## Non-specific serine/threonine protein kinase (MARK2), Sus scrofa

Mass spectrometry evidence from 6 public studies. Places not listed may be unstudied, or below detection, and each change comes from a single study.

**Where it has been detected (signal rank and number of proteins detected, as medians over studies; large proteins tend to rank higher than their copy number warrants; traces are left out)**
duodenum — no. 780 of 3500 (1 study)
stomach fundus — no. 870 of 2400 (1 study)
caudate nucleus — no. 1400 of 5100 (1 study)
jejunum — no. 1200 of 3500 (1 study)
cecum — no. 1400 of 3500 (1 study)
proximal colon — no. 1500 of 3500 (1 study)
distal colon — no. 1500 of 3200 (1 study)
pancreatic ductal organoids — no. 2500 of 8300 (1 study)
ileum — no. 1700 of 3300 (1 study)
cerebral cortex — no. 2000 of 4600 (1 study)
stomach pylorus — no. 1700 of 3000 (1 study)
anterior pituitary cells — no. 2700 of 6400 (1 study)
pancreas — no. 3000 of 6900 (1 study)
lung — no. 4000 of 6100 (1 study)